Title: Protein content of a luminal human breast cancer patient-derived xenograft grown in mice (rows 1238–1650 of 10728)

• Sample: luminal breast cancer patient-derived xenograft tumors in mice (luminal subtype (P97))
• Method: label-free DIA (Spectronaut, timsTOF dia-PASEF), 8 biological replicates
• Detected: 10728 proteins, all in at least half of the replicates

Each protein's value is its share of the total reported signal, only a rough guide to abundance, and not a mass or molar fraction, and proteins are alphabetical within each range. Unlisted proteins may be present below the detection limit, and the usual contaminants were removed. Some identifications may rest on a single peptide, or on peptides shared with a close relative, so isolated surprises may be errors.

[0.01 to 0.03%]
Gene,Protein,Organism
ABCF2,ATP-binding cassette sub-family F member 2,Homo sapiens
Abracl,Costars family protein ABRACL,Mus musculus
ACAD8,"Isobutyryl-CoA dehydrogenase, mitochondrial",Homo sapiens
ACO1,Cytoplasmic aconitate hydratase,Homo sapiens
ACSL3,Fatty acid CoA ligase Acsl3,Homo sapiens
Actn1,Alpha-actinin-1,Mus musculus
ACTR1B,Beta-centractin,Homo sapiens
ADH5,Alcohol dehydrogenase class-3,Homo sapiens
ADSL,Adenylosuccinate lyase,Homo sapiens
AGL,Glycogen debranching enzyme,Homo sapiens
AHNAK2,Protein AHNAK2,Homo sapiens
AIP,AH receptor-interacting protein,Homo sapiens
Akr1a1,Aldo-keto reductase family 1 member A1,Mus musculus
Akr1b1,Aldo-keto reductase family 1 member B1,Mus musculus
ALAD,Delta-aminolevulinic acid dehydratase,Homo sapiens
ALDH16A1,Aldehyde dehydrogenase family 16 member A1,Homo sapiens
Aldh18a1,Delta-1-pyrroline-5-carboxylate synthase,Mus musculus
ALDH1B1,"Aldehyde dehydrogenase X, mitochondrial",Homo sapiens
ALDH3A2,Aldehyde dehydrogenase family 3 member A2,Homo sapiens
ALDH6A1,"Methylmalonate-semialdehyde/malonate-semialdehyde dehydrogenase [acylating], mitochondrial",Homo sapiens
ALDOC,Fructose-bisphosphate aldolase C,Homo sapiens
ANXA3,Annexin A3,Homo sapiens
AP2A2,AP-2 complex subunit alpha-2,Homo sapiens
Apcs,Serum amyloid P-component,Mus musculus
Apoh,Beta-2-glycoprotein 1,Mus musculus
Asph,Aspartyl/asparaginyl beta-hydroxylase,Mus musculus
ATAD3B,ATPase family AAA domain-containing protein 3B,Homo sapiens
Atox1,Copper transport protein ATOX1,Mus musculus
ATOX1,Copper transport protein ATOX1,Homo sapiens
ATP5PB,"ATP synthase peripheral stalk subunit b, mitochondrial",Homo sapiens
ATP6V1B1,"V-type proton ATPase subunit B, kidney isoform",Homo sapiens
ATXN10,Ataxin-10,Homo sapiens
Bag3,BAG family molecular chaperone regulator 3,Mus musculus
BAG6,Large proline-rich protein BAG6,Homo sapiens
BPHL,Serine hydrolase BPHL,Homo sapiens
BROX,BRO1 domain-containing protein BROX,Homo sapiens
C1qa,Complement C1q subcomponent subunit A,Mus musculus
Ca1,Carbonic anhydrase 1,Mus musculus
Ca2,Carbonic anhydrase 2,Mus musculus
Calu,Calumenin,Mus musculus
Capza1,F-actin-capping protein subunit alpha-1,Mus musculus
CCAR1,Cell division cycle and apoptosis regulator protein 1,Homo sapiens
CCAR2,Cell cycle and apoptosis regulator protein 2,Homo sapiens
CCS,Copper chaperone for superoxide dismutase,Homo sapiens
Cct6a,T-complex protein 1 subunit zeta,Mus musculus
CDV3,Protein CDV3 homolog,Homo sapiens
Cfb,Complement factor B,Mus musculus
Cilp,Cartilage intermediate layer protein 1,Mus musculus
CKAP4,Cytoskeleton-associated protein 4,Homo sapiens
Ckm,Creatine kinase M-type,Mus musculus
CLPP,"ATP-dependent Clp protease proteolytic subunit, mitochondrial",Homo sapiens
CLUH,Clustered mitochondria protein homolog,Homo sapiens
CNBP,CCHC-type zinc finger nucleic acid binding protein,Homo sapiens
Col15a1,Collagen alpha-1(XV) chain,Mus musculus
Col6a1,Collagen alpha-1(VI) chain,Mus musculus
CORO1A,Coronin-1A,Homo sapiens
Coro1a,Coronin-1A,Mus musculus
CORO1C,Coronin-1C,Homo sapiens
COX6C,Cytochrome c oxidase subunit 6C,Homo sapiens
Ctbp1,C-terminal-binding protein 1,Mus musculus
CTSC,Dipeptidyl peptidase 1,Homo sapiens
DAP3,Small ribosomal subunit protein mS29,Homo sapiens
DCXR,L-xylulose reductase,Homo sapiens
DDRGK1,DDRGK domain-containing protein 1,Homo sapiens
Ddx39a,ATP-dependent RNA helicase DDX39A,Mus musculus
DERL1,Derlin-1,Homo sapiens
DHRS4,Dehydrogenase/reductase SDR family member 4,Homo sapiens
DIAPH1,Protein diaphanous homolog 1,Homo sapiens
Dlg1,Disks large homolog 1,Mus musculus
DNAJC9,DnaJ homolog subfamily C member 9,Homo sapiens
DNASE2,Deoxyribonuclease-2-alpha,Homo sapiens
DSG2,Desmoglein-2,Homo sapiens
Dstn,Destrin,Mus musculus
DYNC1I2,Cytoplasmic dynein 1 intermediate chain 2,Homo sapiens
DYNC1LI1,Cytoplasmic dynein 1 light intermediate chain 1,Homo sapiens
ECI2,Enoyl-CoA delta isomerase 2,Homo sapiens
Eef1d,Elongation factor 1-delta,Mus musculus
EHD4,EH domain-containing protein 4,Homo sapiens
EIF3K,Eukaryotic translation initiation factor 3 subunit K,Homo sapiens
EIF4EBP1,Eukaryotic translation initiation factor 4E-binding protein 1,Homo sapiens
EIF5B,Eukaryotic translation initiation factor 5B,Homo sapiens
ENAH,Protein enabled homolog,Homo sapiens
Eps15,Epidermal growth factor receptor substrate 15,Mus musculus
EPS15L1,Epidermal growth factor receptor substrate 15-like 1,Homo sapiens
EPS8L2,Epidermal growth factor receptor kinase substrate 8-like protein 2,Homo sapiens
Erp29,Endoplasmic reticulum resident protein 29,Mus musculus
FAM162A,Protein FAM162A,Homo sapiens
FAM83H,Protein FAM83H,Homo sapiens
FAM98A,Protein FAM98A,Homo sapiens
Fetub,Fetuin-B,Mus musculus
FLII,Protein flightless-1 homolog,Homo sapiens
Flnb,Filamin-B,Mus musculus
FUBP3,Far upstream element-binding protein 3,Homo sapiens
Gars1,Glycine--tRNA ligase,Mus musculus
GBP1,Guanylate-binding protein 1,Homo sapiens
GCDH,"Glutaryl-CoA dehydrogenase, mitochondrial",Homo sapiens
GEMIN5,Gem-associated protein 5,Homo sapiens
GET4,Golgi to ER traffic protein 4 homolog,Homo sapiens
Ggh,Gamma-glutamyl hydrolase,Mus musculus
GLRX5,"Glutaredoxin-related protein 5, mitochondrial",Homo sapiens
GMDS,"GDP-mannose 4,6 dehydratase",Homo sapiens
GNG12,Guanine nucleotide-binding protein G(I)/G(S)/G(O) subunit gamma-12,Homo sapiens
Gpi,Glucose-6-phosphate isomerase,Mus musculus
GSPT2,Eukaryotic peptide chain release factor GTP-binding subunit ERF3B,Homo sapiens
GSTK1,Glutathione S-transferase kappa 1,Homo sapiens
GUK1,Guanylate kinase,Homo sapiens
HEXB,Beta-hexosaminidase subunit beta,Homo sapiens
Hint1,Adenosine 5'-monophosphoramidase HINT1,Mus musculus
HINT1,Adenosine 5'-monophosphoramidase HINT1,Homo sapiens
HMGCS1,"Hydroxymethylglutaryl-CoA synthase, cytoplasmic",Homo sapiens
HMGCS2,"Hydroxymethylglutaryl-CoA synthase, mitochondrial",Homo sapiens
HNRNPH2,Heterogeneous nuclear ribonucleoprotein H2,Homo sapiens
Hp1bp3,Heterochromatin protein 1-binding protein 3,Mus musculus
HSD17B8,(3R)-3-hydroxyacyl-CoA dehydrogenase,Homo sapiens
HSDL2,Hydroxysteroid dehydrogenase-like protein 2,Homo sapiens
HSF1,Heat shock factor protein 1,Homo sapiens
Htra1,Serine protease HTRA1,Mus musculus
Htra2,"Serine protease HTRA2, mitochondrial",Mus musculus
Iqgap1,Ras GTPase-activating-like protein IQGAP1,Mus musculus
Itih3,Inter-alpha-trypsin inhibitor heavy chain H3,Mus musculus
KCTD12,BTB/POZ domain-containing protein KCTD12,Homo sapiens
KIF3A,Kinesin-like protein KIF3A,Homo sapiens
KMT2D,Histone-lysine N-methyltransferase 2D,Homo sapiens
KPNA6,Importin subunit alpha-7,Homo sapiens
Lamc1,Laminin subunit gamma-1,Mus musculus
Lamtor3,Ragulator complex protein LAMTOR3,Mus musculus
LARP1,La-related protein 1,Homo sapiens
Lgmn,Legumain,Mus musculus
Lima1,LIM domain and actin-binding protein 1,Mus musculus
LMAN2,Vesicular integral-membrane protein VIP36,Homo sapiens
LPP,Lipoma-preferred partner,Homo sapiens
Lrrc47,Leucine-rich repeat-containing protein 47,Mus musculus
LRRK1,Leucine-rich repeat serine/threonine-protein kinase 1,Homo sapiens
LYPLAL1,Lysophospholipase-like protein 1,Homo sapiens
LZIC,Protein LZIC,Homo sapiens
MAGOHB,Protein mago nashi homolog 2,Homo sapiens
Map2k2,Dual specificity mitogen-activated protein kinase kinase 2,Mus musculus
Map4,Microtubule-associated protein 4,Mus musculus
MCFD2,Multiple coagulation factor deficiency protein 2,Homo sapiens
METAP2,Methionine aminopeptidase 2,Homo sapiens
MGST2,Microsomal glutathione S-transferase 2,Homo sapiens
MISP,Mitotic interactor and substrate of PLK1,Homo sapiens
MMUT,"Methylmalonyl-CoA mutase, mitochondrial",Homo sapiens
MOV10,Helicase MOV-10,Homo sapiens
MPST,3-mercaptopyruvate sulfurtransferase,Homo sapiens
MRE11,Double-strand break repair protein MRE11,Homo sapiens
MRPL1,Large ribosomal subunit protein uL1m,Homo sapiens
MRPL15,Large ribosomal subunit protein uL15m,Homo sapiens
MRPL39,Large ribosomal subunit protein mL39,Homo sapiens
MRPL40,Large ribosomal subunit protein mL40,Homo sapiens
MRPL49,Large ribosomal subunit protein mL49,Homo sapiens
MRPS23,Small ribosomal subunit protein mS23,Homo sapiens
MRPS25,Small ribosomal subunit protein mS25,Homo sapiens
MRPS9,Small ribosomal subunit protein uS9m,Homo sapiens
MSI2,RNA-binding protein Musashi homolog 2,Homo sapiens
Mtdh,Protein LYRIC,Mus musculus
MTHFD1L,"Monofunctional C1-tetrahydrofolate synthase, mitochondrial",Homo sapiens
MTHFD2,"Bifunctional methylenetetrahydrofolate dehydrogenase/cyclohydrolase, mitochondrial",Homo sapiens
MTHFS,5-formyltetrahydrofolate cyclo-ligase,Homo sapiens
MTPN,Myotrophin,Homo sapiens
MTREX,Exosome RNA helicase MTR4,Homo sapiens
MVP,Major vault protein,Homo sapiens
MYDGF,Myeloid-derived growth factor,Homo sapiens
MYG1,MYG1 exonuclease,Homo sapiens
Myo1c,Unconventional myosin-Ic,Mus musculus
NAA15,"N-alpha-acetyltransferase 15, NatA auxiliary subunit",Homo sapiens
NAA50,N-alpha-acetyltransferase 50,Homo sapiens
Nasp,Nuclear autoantigenic sperm protein,Mus musculus
NDUFAF2,NADH dehydrogenase [ubiquinone] 1 alpha subcomplex assembly factor 2,Homo sapiens
NDUFB4,NADH dehydrogenase [ubiquinone] 1 beta subcomplex subunit 4,Homo sapiens
NDUFS2,"NADH dehydrogenase [ubiquinone] iron-sulfur protein 2, mitochondrial",Homo sapiens
NDUFV1,"NADH dehydrogenase [ubiquinone] flavoprotein 1, mitochondrial",Homo sapiens
Nenf,Neudesin,Mus musculus
NHP2,H/ACA ribonucleoprotein complex subunit 2,Homo sapiens
Nid1,Nidogen-1,Mus musculus
NIF3L1,NIF3-like protein 1,Homo sapiens
Nme1,Nucleoside diphosphate kinase A,Mus musculus
NMT1,Glycylpeptide N-tetradecanoyltransferase 1,Homo sapiens
NOLC1,Nucleolar and coiled-body phosphoprotein 1,Homo sapiens
NOMO3,BOS complex subunit NOMO3,Homo sapiens
NOP2,28S rRNA (cytosine(4447)-C(5))-methyltransferase,Homo sapiens
NPEPPS,Puromycin-sensitive aminopeptidase,Homo sapiens
NSDHL,"Sterol-4-alpha-carboxylate 3-dehydrogenase, decarboxylating",Homo sapiens
NUDCD1,NudC domain-containing protein 1,Homo sapiens
NUP93,Nuclear pore complex protein Nup93,Homo sapiens
OAS3,2'-5'-oligoadenylate synthase 3,Homo sapiens
OCIAD1,OCIA domain-containing protein 1,Homo sapiens
OGDH,2-oxoglutarate dehydrogenase complex component E1,Homo sapiens
PAIP1,Polyadenylate-binding protein-interacting protein 1,Homo sapiens
PAPSS1,Bifunctional 3'-phosphoadenosine 5'-phosphosulfate synthase 1,Homo sapiens
Pcolce,Procollagen C-endopeptidase enhancer 1,Mus musculus
PDE12,"2',5'-phosphodiesterase 12",Homo sapiens
PDHX,"Pyruvate dehydrogenase protein X component, mitochondrial",Homo sapiens
PDLIM1,PDZ and LIM domain protein 1,Homo sapiens
PEA15,Astrocytic phosphoprotein PEA-15,Homo sapiens
PFKFB2,"6-phosphofructo-2-kinase/fructose-2,6-bisphosphatase 2",Homo sapiens
PGAM5,"Serine/threonine-protein phosphatase PGAM5, mitochondrial",Homo sapiens
PGM2,Phosphopentomutase,Homo sapiens
PGP,Glycerol-3-phosphate phosphatase,Homo sapiens
Pin1,Peptidyl-prolyl cis-trans isomerase NIMA-interacting 1,Mus musculus
PIN4,Peptidyl-prolyl cis-trans isomerase NIMA-interacting 4,Homo sapiens
Pitpnb,Phosphatidylinositol transfer protein beta isoform,Mus musculus
PLAA,Phospholipase A-2-activating protein,Homo sapiens
PMPCA,Mitochondrial-processing peptidase subunit alpha,Homo sapiens
PMPCB,Mitochondrial-processing peptidase subunit beta,Homo sapiens
PNN,Pinin,Homo sapiens
Ppa2,"Inorganic pyrophosphatase 2, mitochondrial",Mus musculus
PPCS,Phosphopantothenate--cysteine ligase,Homo sapiens
PPM1G,Protein phosphatase 1G,Homo sapiens
PPME1,Protein phosphatase methylesterase 1,Homo sapiens
PRPF8,Pre-mRNA-processing-splicing factor 8,Homo sapiens
PRRC2C,Protein PRRC2C,Homo sapiens
PRXL2A,Peroxiredoxin-like 2A,Homo sapiens
PSMB8,Proteasome subunit beta type-8,Homo sapiens
PSMD4,26S proteasome non-ATPase regulatory subunit 4,Homo sapiens
Psmg2,Proteasome assembly chaperone 2,Mus musculus
PTBP2,Polypyrimidine tract-binding protein 2,Homo sapiens
Ptbp3,Polypyrimidine tract-binding protein 3,Mus musculus
PTGES2,Prostaglandin E synthase 2,Homo sapiens
Ptgr2,Prostaglandin reductase 2,Mus musculus
PTMS,Parathymosin,Homo sapiens
PURB,Transcriptional regulator protein Pur-beta,Homo sapiens
PYM1,Partner of Y14 and mago,Homo sapiens
QDPR,Dihydropteridine reductase,Homo sapiens
RAB5C,Ras-related protein Rab-5C,Homo sapiens
RABL6,Rab-like protein 6,Homo sapiens
RALY,RNA-binding protein Raly,Homo sapiens
RAVER1,Ribonucleoprotein PTB-binding 1,Homo sapiens
RBM12B,RNA-binding protein 12B,Homo sapiens
RBM4,RNA-binding protein 4,Homo sapiens
RBP1,Retinol-binding protein 1,Homo sapiens
RCC2,Protein RCC2,Homo sapiens
RHOT2,Mitochondrial Rho GTPase 2,Homo sapiens
RMND1,Required for meiotic nuclear division protein 1 homolog,Homo sapiens
RPRD1A,Regulation of nuclear pre-mRNA domain-containing protein 1A,Homo sapiens
Rps5,Small ribosomal subunit protein uS7,Mus musculus
Rrbp1,Ribosome-binding protein 1,Mus musculus
RRM1,Ribonucleoside-diphosphate reductase large subunit,Homo sapiens
RRS1,Ribosome biogenesis regulatory protein homolog,Homo sapiens
SAFB2,Scaffold attachment factor B2,Homo sapiens
SAP18,Histone deacetylase complex subunit SAP18,Homo sapiens
SBDS,Ribosome maturation protein SBDS,Homo sapiens
SCARB2,Lysosome membrane protein 2,Homo sapiens
SCGB1D2,Secretoglobin family 1D member 2,Homo sapiens
SEC14L2,SEC14-like protein 2,Homo sapiens
Sec24a,Protein transport protein Sec24A,Mus musculus
SEC24B,Protein transport protein Sec24B,Homo sapiens
SEC63,Translocation protein SEC63 homolog,Homo sapiens
SEPTIN10,Septin-10,Homo sapiens
Septin6,Septin-6,Mus musculus
SEPTIN9,Septin-9,Homo sapiens
Serpine1,Plasminogen activator inhibitor 1,Mus musculus
SF3A3,Splicing factor 3A subunit 3,Homo sapiens
SFN,14-3-3 protein sigma,Homo sapiens
SFXN3,Sideroflexin-3,Homo sapiens
SLC12A2,Solute carrier family 12 member 2,Homo sapiens
SLC25A24,Mitochondrial adenyl nucleotide antiporter SLC25A24,Homo sapiens
SLMAP,Sarcolemmal membrane-associated protein,Homo sapiens
SMARCA5,SWI/SNF-related matrix-associated actin-dependent regulator of chromatin subfamily A member 5,Homo sapiens
SMARCE1,SWI/SNF-related matrix-associated actin-dependent regulator of chromatin subfamily E member 1,Homo sapiens
SNRNP200,U5 small nuclear ribonucleoprotein 200 kDa helicase,Homo sapiens
Snrpa,U1 small nuclear ribonucleoprotein A,Mus musculus
Snx5,Sorting nexin-5,Mus musculus
Snx9,Sorting nexin-9,Mus musculus
SON,Protein SON,Homo sapiens
SPRYD4,SPRY domain-containing protein 4,Homo sapiens
SQSTM1,Sequestosome-1,Homo sapiens
SRPRA,Signal recognition particle receptor subunit alpha,Homo sapiens
STAU2,Double-stranded RNA-binding protein Staufen homolog 2,Homo sapiens
STK3,Serine/threonine-protein kinase 3,Homo sapiens
TATDN1,Deoxyribonuclease TATDN1,Homo sapiens
TBL2,Transducin beta-like protein 2,Homo sapiens
TFAM,"Transcription factor A, mitochondrial",Homo sapiens
Thrap3,Thyroid hormone receptor-associated protein 3,Mus musculus
TIMM44,Mitochondrial import inner membrane translocase subunit TIM44,Homo sapiens
TMX1,Thioredoxin-related transmembrane protein 1,Homo sapiens
TPP2,Tripeptidyl-peptidase 2,Homo sapiens
Tpt1,Translationally-controlled tumor protein,Mus musculus
TRA2A,Transformer-2 protein homolog alpha,Homo sapiens
TSFM,"Elongation factor Ts, mitochondrial",Homo sapiens
TSNAX,Translin-associated protein X,Homo sapiens
Tubb6,Tubulin beta-6 chain,Mus musculus
TXNRD2,"Thioredoxin reductase 2, mitochondrial",Homo sapiens
UAP1,UDP-N-acetylhexosamine pyrophosphorylase,Homo sapiens
Uba1,Ubiquitin-like modifier-activating enzyme 1,Mus musculus
UBA2,SUMO-activating enzyme subunit 2,Homo sapiens
UBE2V1,Ubiquitin-conjugating enzyme E2 variant 1,Homo sapiens
UBFD1,Ubiquitin domain-containing protein UBFD1,Homo sapiens
UBXN7,UBX domain-containing protein 7,Homo sapiens
VAPB,Vesicle-associated membrane protein-associated protein B/C,Homo sapiens
Vwa5a,von Willebrand factor A domain-containing protein 5A,Mus musculus
WBP11,WW domain-binding protein 11,Homo sapiens
WDR77,Methylosome protein WDR77,Homo sapiens
Xrcc6,X-ray repair cross-complementing protein 6,Mus musculus
XRN2,5'-3' exoribonuclease 2,Homo sapiens
YBX3,Y-box-binding protein 3,Homo sapiens
Ywhab,14-3-3 protein beta/alpha,Mus musculus
ZC3H15,Zinc finger CCCH domain-containing protein 15,Homo sapiens
Znf574,Zinc finger protein 574,Mus musculus
ZNRD2,Protein ZNRD2,Homo sapiens
ZNRF2,E3 ubiquitin-protein ligase ZNRF2,Homo sapiens

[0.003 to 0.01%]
Symbol,Protein,Organism
AACS,Acetoacetyl-CoA synthetase,Homo sapiens
ACSS1,"Acetyl-coenzyme A synthetase 2-like, mitochondrial",Homo sapiens
ADPRS,ADP-ribosylhydrolase ARH3,Homo sapiens
AGRN,Agrin,Homo sapiens
AP1G2,AP-1 complex subunit gamma-like 2,Homo sapiens
AP1M1,AP-1 complex subunit mu-1,Homo sapiens
AP3B1,AP-3 complex subunit beta-1,Homo sapiens
APPL1,DCC-interacting protein 13-alpha,Homo sapiens
ARPIN,Arpin,Homo sapiens
ATP6V1H,V-type proton ATPase subunit H,Homo sapiens
AUP1,Lipid droplet-regulating VLDL assembly factor AUP1,Homo sapiens
AZGP1,Zinc-alpha-2-glycoprotein,Homo sapiens
Bcap31,B-cell receptor-associated protein 31,Mus musculus
BPNT2,"Golgi-resident adenosine 3',5'-bisphosphate 3'-phosphatase",Homo sapiens
CA8,Carbonic anhydrase-related protein,Homo sapiens
CAP2,Adenylyl cyclase-associated protein 2,Homo sapiens
CARM1,Histone-arginine methyltransferase CARM1,Homo sapiens
CKAP5,Cytoskeleton-associated protein 5,Homo sapiens
Col6a2,Collagen alpha-2(VI) chain,Mus musculus
COLGALT1,Procollagen galactosyltransferase 1,Homo sapiens
CPQ,Carboxypeptidase Q,Homo sapiens
CPT2,"Carnitine O-palmitoyltransferase 2, mitochondrial",Homo sapiens
Ctsz,Cathepsin Z,Mus musculus
CUL3,Cullin-3,Homo sapiens
CYB5R3,NADH-cytochrome b5 reductase 3,Homo sapiens
Dab2,Disabled homolog 2,Mus musculus
Dbi,Acyl-CoA-binding protein,Mus musculus
DCTN1,Dynactin subunit 1,Homo sapiens
DENR,Density-regulated protein,Homo sapiens
DIS3,Exosome complex exonuclease RRP44,Homo sapiens
Dpysl2,Dihydropyrimidinase-related protein 2,Mus musculus
Dpysl4,Dihydropyrimidinase-related protein 4,Mus musculus
DRG2,Developmentally-regulated GTP-binding protein 2,Homo sapiens
ECHDC3,"Enoyl-CoA hydratase domain-containing protein 3, mitochondrial",Homo sapiens
ECPAS,Proteasome adapter and scaffold protein ECM29,Homo sapiens
Eef1g,Elongation factor 1-gamma,Mus musculus
EMD,Emerin,Homo sapiens
ESRP2,Epithelial splicing regulatory protein 2,Homo sapiens
FAM118B,Protein FAM118B,Homo sapiens
FAM120A,Constitutive coactivator of PPAR-gamma-like protein 1,Homo sapiens
FDPS,Farnesyl pyrophosphate synthase,Homo sapiens
FNBP1L,Formin-binding protein 1-like,Homo sapiens
FOXA1,Hepatocyte nuclear factor 3-alpha,Homo sapiens
GALK2,N-acetylgalactosamine kinase,Homo sapiens
GDI1,Rab GDP dissociation inhibitor alpha,Homo sapiens
Gpd2,"Glycerol-3-phosphate dehydrogenase, mitochondrial",Mus musculus
GSS,Glutathione synthetase,Homo sapiens
GSTT1,Glutathione S-transferase theta-1,Homo sapiens
Hadh,"Hydroxyacyl-coenzyme A dehydrogenase, mitochondrial",Mus musculus
HEATR1,HEAT repeat-containing protein 1,Homo sapiens
Hnrnpdl,Heterogeneous nuclear ribonucleoprotein D-like,Mus musculus
Hyou1,Hypoxia up-regulated protein 1,Mus musculus
IBA57,"Iron-sulfur cluster assembly factor IBA57, mitochondrial",Homo sapiens
Impa1,Inositol monophosphatase 1,Mus musculus
Itih2,Inter-alpha-trypsin inhibitor heavy chain H2,Mus musculus
LRATD2,Protein LRATD2,Homo sapiens
MATN2,Matrilin-2,Homo sapiens
MEMO1,Protein MEMO1,Homo sapiens
Mif,Macrophage migration inhibitory factor,Mus musculus
MT-ATP6,ATP synthase F(0) complex subunit a,Homo sapiens
Mtap,S-methyl-5'-thioadenosine phosphorylase,Mus musculus
MUC1,Mucin-1,Homo sapiens
MYBBP1A,Myb-binding protein 1A,Homo sapiens
MYO5B,Unconventional myosin-Vb,Homo sapiens
NDUFA10,"NADH dehydrogenase [ubiquinone] 1 alpha subcomplex subunit 10, mitochondrial",Homo sapiens
NDUFA2,NADH dehydrogenase [ubiquinone] 1 alpha subcomplex subunit 2,Homo sapiens
Ndufs2,"NADH dehydrogenase [ubiquinone] iron-sulfur protein 2, mitochondrial",Mus musculus
Ndufs7,"NADH dehydrogenase [ubiquinone] iron-sulfur protein 7, mitochondrial",Mus musculus
NDUFS7,"NADH dehydrogenase [ubiquinone] iron-sulfur protein 7, mitochondrial",Homo sapiens
Nid2,Nidogen-2,Mus musculus
NUP62,Nuclear pore glycoprotein p62,Homo sapiens
NUP98,Nuclear pore complex protein Nup98-Nup96,Homo sapiens
OPA1,"Dynamin-like GTPase OPA1, mitochondrial",Homo sapiens
OSGEP,tRNA N6-adenosine threonylcarbamoyltransferase,Homo sapiens
Pdia4,Protein disulfide-isomerase A4,Mus musculus
PFN2,Profilin-2,Homo sapiens
Pnp,Purine nucleoside phosphorylase,Mus musculus
POLR1C,DNA-directed RNA polymerases I and III subunit RPAC1,Homo sapiens
PPID,Peptidyl-prolyl cis-trans isomerase D,Homo sapiens
PPL,Periplakin,Homo sapiens
PPP1R7,Protein phosphatase 1 regulatory subunit 7,Homo sapiens
Prkar2b,cAMP-dependent protein kinase type II-beta regulatory subunit,Mus musculus
PRPF31,U4/U6 small nuclear ribonucleoprotein Prp31,Homo sapiens
PRPF4,U4/U6 small nuclear ribonucleoprotein Prp4,Homo sapiens
Psap,Prosaposin,Mus musculus
PSMD10,26S proteasome non-ATPase regulatory subunit 10,Homo sapiens
PTK2,Focal adhesion kinase 1,Homo sapiens
PYCR1,"Pyrroline-5-carboxylate reductase 1, mitochondrial",Homo sapiens
RAD21,Double-strand-break repair protein rad21 homolog,Homo sapiens
RIC8A,Chaperone Ric-8A,Homo sapiens
Rpl13a,Large ribosomal subunit protein uL13,Mus musculus
Rpl27a,Large ribosomal subunit protein uL15,Mus musculus
RPP30,Ribonuclease P protein subunit p30,Homo sapiens
Rps3,Small ribosomal subunit protein uS3,Mus musculus
SCPEP1,Retinoid-inducible serine carboxypeptidase,Homo sapiens
SDSL,Serine dehydratase-like,Homo sapiens
SEC23A,Protein transport protein Sec23A,Homo sapiens
SLC25A6,ADP/ATP translocase 3,Homo sapiens
Son,Protein SON,Mus musculus
SPCS2,Signal peptidase complex subunit 2,Homo sapiens
Stk24,Serine/threonine-protein kinase 24,Mus musculus
Sucla2,"Succinate--CoA ligase [ADP-forming] subunit beta, mitochondrial",Mus musculus
SUGT1,Protein SGT1 homolog,Homo sapiens
TCERG1,Transcription elongation regulator 1,Homo sapiens
Thbs4,Thrombospondin-4,Mus musculus
TJP2,Tight junction protein 2,Homo sapiens
TOMM34,Mitochondrial import receptor subunit TOM34,Homo sapiens
TP53BP1,TP53-binding protein 1,Homo sapiens
Txndc5,Thioredoxin domain-containing protein 5,Mus musculus
USP9X,Ubiquitin carboxyl-terminal hydrolase 9X,Homo sapiens
WDR43,WD repeat-containing protein 43,Homo sapiens
YKT6,Synaptobrevin homolog YKT6,Homo sapiens